Title: Proteome of ventral mantle muscle in the striped pyjama squid Sepioloidea lineolata (rows 1–190 of 1141)

Ventral mantle muscle was taken from the striped pyjama squid, a benthic bottletail squid known for secreting slime when stressed. Proteins were identified against a transcriptome assembled from the species, and annotations are inferred from the closest known homologues.

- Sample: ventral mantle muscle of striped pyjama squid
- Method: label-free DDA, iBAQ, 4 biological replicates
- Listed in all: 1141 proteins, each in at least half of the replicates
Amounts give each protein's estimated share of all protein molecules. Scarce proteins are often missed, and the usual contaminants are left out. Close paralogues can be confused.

rank	id	name	amount (%)	seen_in
1	m.49337	Actin, adductor muscle	18	4/4
2	m.38353	Myosin regulatory light chain LC-2, mantle muscle	8.8	4/4
3	m.48832	Arginine kinase	8.7	4/4
4	m.47340	Myosin heavy chain, striated muscle	6.2	4/4
5	m.35342		5.7	4/4
6	m.45451	Myosin catalytic light chain LC-1, mantle muscle	5.1	4/4
7	m.38678	Myosin heavy chain, striated muscle	4.7	4/4
8	m.42557	Tropomyosin-2	4	4/4
9	m.38654	Myosin heavy chain, striated muscle	1.9	4/4
10	m.41859	Transgelin	1.6	4/4
11	m.46731	Paramyosin	1.6	4/4
12	m.29523	Glyceraldehyde-3-phosphate dehydrogenase	1.2	4/4
13	m.36932	Troponin C	1.2	4/4
14	m.30921	Fructose-bisphosphate aldolase	1.1	4/4
15	m.25938	Tropomyosin-2	1.1	4/4
16	m.33996	Calcium-transporting ATPase sarcoplasmic/endoplasmic reticulum type	1	4/4
17	m.17525	Tropomyosin	0.92	4/4
18	m.45201	Calponin homolog OV9M	0.85	4/4
19	m.11902	PDZ and LIM domain protein 1	0.84	4/4
20	m.46067	Troponin T, skeletal muscle	0.8	4/4
21	m.30577	Filamin-A	0.78	4/4
22	m.45375	Troponin I	0.78	4/4
23	m.41732	Histone H2A	0.75	4/4
24	m.41544	Alpha-actinin, sarcomeric	0.75	4/4
25	m.41968		0.71	4/4
26	m.24902	Enolase	0.54	4/4
27	m.30291	Histone H4	0.5	4/4
28	m.25941	Tropomyosin-2	0.5	4/4
29	m.9645	Transgelin-3	0.5	4/4
30	m.44033	Calponin-1	0.43	4/4
31	m.48104	Filamin-A	0.42	4/4
32	m.34797	Histone H2B type 2-E	0.4	4/4
33	m.36074	Opine dehydrogenase {ECO:0000303	0.4	4/4
34	m.23751	Probable phosphoglycerate mutase	0.35	4/4
35	m.19234	Triosephosphate isomerase B	0.34	4/4
36	m.30328	Microtubule-associated protein RP/EB family member 1	0.31	4/4
37	m.25504	Malate dehydrogenase, mitochondrial	0.28	4/4
38	m.48437		0.27	4/4
39	m.31746	Tubulin beta chain	0.26	4/4
40	m.61866	16 kDa calcium-binding protein	0.24	4/4
41	m.30460	Retinol dehydrogenase 13	0.24	4/4
42	m.27152	PDZ and LIM domain protein Zasp	0.24	4/4
43	m.38966	Four and a half LIM domains protein 2	0.23	4/4
44	m.56333	Paramyosin	0.23	4/4
45	m.46709	SUMO-activating enzyme subunit 2	0.22	4/4
46	m.46098	ADP,ATP carrier protein	0.22	4/4
47	m.27226	Actin, cytoplasmic 1	0.22	4/4
48	m.15264	Major egg antigen	0.21	4/4
49	m.16672	ATP synthase subunit beta, mitochondrial	0.19	4/4
50	m.47529	Myophilin	0.18	4/4
51	m.23674	Pyruvate kinase PKM	0.17	4/4
52	m.29631		0.17	4/4
53	m.27935	Glycogenin-1	0.17	4/4
54	m.20246	Calmodulin	0.16	4/4
55	m.29158	Glycogen phosphorylase, muscle form	0.16	4/4
56	m.45955		0.16	4/4
57	m.41901	Adenylate kinase isoenzyme 5	0.15	4/4
58	m.9324	Histone H3	0.14	4/4
59	m.45915	Tubulin alpha-1A chain	0.14	4/4
60	m.45964		0.14	4/4
61	m.7049	Aspartate aminotransferase, mitochondrial	0.13	4/4
62	m.27854	Universal stress protein A-like protein	0.12	4/4
63	m.30062	Receptor expression-enhancing protein 5	0.12	4/4
64	m.45368	Troponin I	0.11	4/4
65	m.48888	Calmodulin	0.11	4/4
66	m.35565	Isocitrate dehydrogenase	0.11	4/4
67	m.36840		0.11	4/4
68	m.20029	Glucose-6-phosphate isomerase {ECO:0000250	0.11	4/4
69	m.38982	Titin homolog {ECO:0000303	0.1	4/4
70	m.49894	Titin	0.1	4/4
71	m.50409	Galectin-6	0.1	4/4
72	m.44979	Retinol dehydrogenase 12	0.1	4/4
73	m.56068	Basement membrane-specific heparan sulfate proteoglycan core protein	0.1	4/4
74	m.33884	Glutathione S-transferase Mu 1	0.098	4/4
75	m.28766	PDZ and LIM domain protein Zasp	0.095	4/4
76	m.48793	Twitchin {ECO:0000303	0.095	4/4
77	m.49867	Myosin catalytic light chain LC-1, mantle muscle	0.094	4/4
78	m.33457	Voltage-dependent anion-selective channel protein 2	0.091	4/4
79	m.19542	Calmodulin	0.087	4/4
80	m.16675	60 kDa neurofilament protein	0.085	4/4
81	m.8958	Cartilage matrix protein	0.085	4/4
82	m.15335	Calmodulin-2	0.082	4/4
83	m.24700	ATP synthase subunit alpha, mitochondrial	0.08	4/4
84	m.37589	Peptidyl-prolyl cis-trans isomerase	0.079	4/4
85	m.12553	Histone H1.0	0.078	4/4
86	m.27871	ATP-dependent 6-phosphofructokinase, platelet type {ECO:0000255	0.078	4/4
87	m.47595	Phosphoglycerate kinase 1	0.078	4/4
88	m.6585	Basement membrane-specific heparan sulfate proteoglycan core protein	0.076	4/4
89	m.27182	70 kDa neurofilament protein	0.076	4/4
90	m.19894	Citrate synthase, mitochondrial	0.074	4/4
91	m.39252	Muscle LIM protein Mlp84B	0.073	4/4
92	m.54941		0.073	4/4
93	m.41398	Major egg antigen	0.072	4/4
94	m.16875	Tubulointerstitial nephritis antigen-like	0.071	4/4
95	m.49536	DnaJ homolog subfamily C member 13	0.07	3/4
96	m.19216		0.069	4/4
97	m.45412	PDZ and LIM domain protein Zasp	0.067	4/4
98	m.17496	Peptidase inhibitor 15	0.067	4/4
99	m.22027	Phosphoglucomutase-1	0.065	4/4
100	m.45249		0.065	4/4
101	m.25399	Adenosine kinase	0.063	4/4
102	m.45959		0.063	4/4
103	m.10145	Aspartate aminotransferase, cytoplasmic	0.062	4/4
104	m.50204		0.062	4/4
105	m.14365	Gastrotropin	0.061	4/4
106	m.9477	Malate dehydrogenase, cytoplasmic	0.06	4/4
107	m.61087	Probable glutathione S-transferase	0.059	4/4
108	m.30113	14-3-3 protein zeta	0.059	4/4
109	m.36333	Basement membrane-specific heparan sulfate proteoglycan core protein	0.059	4/4
110	m.44487	Band 4.1-like protein 3	0.058	4/4
111	m.3898	Histidine triad nucleotide-binding protein 2, mitochondrial	0.057	4/4
112	m.39921		0.057	4/4
113	m.42784	Elongation factor 1-alpha	0.057	4/4
114	m.49908		0.057	4/4
115	m.34275	Titin	0.056	4/4
116	m.50492		0.054	4/4
117	m.36599	Tropomodulin-1	0.054	4/4
118	m.32253	Titin	0.054	4/4
119	m.29630		0.053	3/4
120	m.24376	Vesicle-associated membrane protein/synaptobrevin-binding protein	0.052	4/4
121	m.27234	Collagen alpha-4(VI) chain	0.051	4/4
122	m.39355		0.051	4/4
123	m.44541	Gelsolin-like protein 2	0.05	4/4
124	m.1896		0.049	4/4
125	m.24661	Tropomyosin-2	0.049	4/4
126	m.49881	Titin	0.048	4/4
127	m.11007	Phosphatidylinositol transfer protein beta isoform	0.048	2/4
128	m.25558	Twitchin {ECO:0000303	0.047	4/4
129	m.50644	Protein hu-li tai shao	0.047	4/4
130	m.57539	Carbonic anhydrase 14	0.046	4/4
131	m.29155	Glycogen phosphorylase, brain form	0.045	4/4
132	m.32567	14-3-3 protein epsilon	0.044	4/4
133	m.50503		0.043	4/4
134	m.12579		0.042	4/4
135	m.20963	Dihydropyrimidinase	0.042	4/4
136	m.39483	Nucleoside diphosphate kinase {ECO:0000255	0.04	4/4
137	m.37246		0.04	4/4
138	m.16279	PDZ and LIM domain protein 1	0.039	4/4
139	m.37575	Heat shock cognate 71 kDa protein	0.039	4/4
140	m.49904	Titin	0.039	4/4
141	m.24224	CD109 antigen	0.039	4/4
142	m.26881	Peroxiredoxin-5, mitochondrial	0.038	4/4
143	m.42172	Kyphoscoliosis peptidase	0.038	4/4
144	m.46768	Titin	0.038	4/4
145	m.34200	Gelsolin-like protein 2	0.038	4/4
146	m.20847	ATP synthase subunit d, mitochondrial	0.038	4/4
147	m.47349	Myosin heavy chain, striated muscle	0.037	4/4
148	m.21162	Adenosine deaminase	0.037	4/4
149	m.46421	Angiopoietin-related protein 1	0.037	4/4
150	m.3302	Basement membrane-specific heparan sulfate proteoglycan core protein	0.037	4/4
151	m.34283	Titin	0.037	4/4
152	m.43084	Tubulin beta chain	0.036	4/4
153	TRINITY_DN62254_c0_g1_i1_frame_4_orf_5		0.036	4/4
154	m.29775	Annexin A7	0.035	4/4
155	m.49899	Titin	0.034	4/4
156	m.44900	Titin	0.034	4/4
157	m.13187	Thymidylate kinase	0.034	4/4
158	m.1276		0.034	3/4
159	m.46154	Succinyl-CoA ligase	0.034	4/4
160	m.41450	Calpain-A	0.033	4/4
161	m.30550	Protein NipSnap homolog 2	0.033	4/4
162	m.62052	ATP synthase F(0) complex subunit B1, mitochondrial	0.033	4/4
163	m.27238	Collagen alpha-6(VI) chain	0.033	4/4
164	m.45087	Alpha-crystallin A chain	0.033	4/4
165	m.23017	Protein deglycase DJ-1 {ECO:0000303	0.033	4/4
166	m.18887	Methylmalonic aciduria and homocystinuria type C protein	0.032	4/4
167	m.33630	Poly(rC)-binding protein 3	0.032	4/4
168	m.20002	Glutamate receptor 2	0.032	4/4
169	m.14182	Cytochrome c oxidase subunit 5B, mitochondrial	0.031	4/4
170	m.36356	Basement membrane-specific heparan sulfate proteoglycan core protein	0.031	4/4
171	m.6460	Calmodulin	0.031	4/4
172	m.49903	Titin	0.031	4/4
173	m.41797	PDZ and LIM domain protein 3	0.03	4/4
174	m.9495	Putative aminopeptidase W07G4.4	0.029	4/4
175	m.46423	Angiopoietin-related protein 1	0.028	4/4
176	m.49664	Ankyrin-2	0.028	4/4
177	m.15942	ATP synthase subunit O, mitochondrial	0.028	4/4
178	TRINITY_DN58993_c0_g1_i1_frame_2_orf_6		0.028	4/4
179	m.50208		0.028	4/4
180	m.33474		0.028	4/4
181	m.45896	Tubulin alpha-1D chain	0.027	4/4
182	m.25899	Uncharacterized protein ZK1073.1	0.027	4/4
183	m.4666	Titin	0.027	4/4
184	m.40463	Protein-glutamine gamma-glutamyltransferase K	0.027	4/4
185	m.47680	Spectrin beta chain	0.027	4/4
186	m.37245	Titin	0.026	4/4
187	m.12703	ATP synthase-coupling factor 6, mitochondrial	0.026	4/4
188	m.49906		0.026	4/4
189	m.12761	Glycogen debranching enzyme	0.026	4/4
190	m.3206		0.026	4/4

Actin, mantle-type myosin regulatory and catalytic light chains, myosin heavy chains and tropomyosin make up most of the top of the list, with arginine kinase ranking among them. Sarcoplasmic reticulum calcium ATPase, troponins, alpha-actinin and Z-disc LIM proteins fill out a striated contractile profile. Glycolytic enzymes and opine dehydrogenase point to the anaerobic capacity typical of cephalopod mantle.